Title: KPHS_04990 (Trehalose(Maltose)-specific PTS system components IIBC), Klebsiella pneumoniae

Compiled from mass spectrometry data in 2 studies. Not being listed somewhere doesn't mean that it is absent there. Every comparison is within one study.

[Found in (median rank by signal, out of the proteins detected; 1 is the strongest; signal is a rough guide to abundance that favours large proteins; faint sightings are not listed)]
• cultured cells; no. 510 of 1900 (2 studies, 440 to 580)

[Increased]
• cultured Klebsiella pneumoniae multi-drug resistant clinical isolate KC32 cells grown in LB broth | lyophilized vs flash-frozen cell pellets before bead-beating | 2.3-fold (n=5)
• cultured Klebsiella pneumoniae multi-drug resistant clinical isolate KC89 cells grown in LB broth | lyophilized vs flash-frozen cell pellets before bead-beating | 2.7-fold (n=3)